Plasmodium falciparum PF3D7_0115600 Rifin

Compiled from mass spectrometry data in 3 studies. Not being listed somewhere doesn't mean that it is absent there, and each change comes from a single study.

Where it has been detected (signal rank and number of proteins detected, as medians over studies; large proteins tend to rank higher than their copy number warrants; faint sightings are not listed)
cultured cells | no. 1600 of 3700 (1 study)
asexual blood stage (Plasmodium falciparum with Homo sapiens) | no. 3700 of 5900 (1 study)

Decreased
DPL deletion vs wild type, day 6 — Plasmodium falciparum IGP2 gametocytes in cultured human red blood cells — 1.8x (n=4)